Title: Trypanosoma cruzi C4B63_13g167, Putative stress-inducible protein STI1-like [A0A2V2VSE6]

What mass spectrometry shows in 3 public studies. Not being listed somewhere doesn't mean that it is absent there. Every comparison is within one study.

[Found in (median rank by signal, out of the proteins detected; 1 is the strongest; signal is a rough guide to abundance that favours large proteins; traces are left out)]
• cultured cells (Trypanosoma cruzi with Rattus norvegicus) | #770 of 3100 (1 study)
• cultured cells | #840 of 3200 (1 study)
• trypomastigotes | #870 of 2300 (1 study)

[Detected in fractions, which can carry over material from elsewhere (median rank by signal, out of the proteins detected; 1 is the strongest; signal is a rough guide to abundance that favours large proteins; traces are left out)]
• cultured cells, soluble fraction | #270 of 2000 (1 study)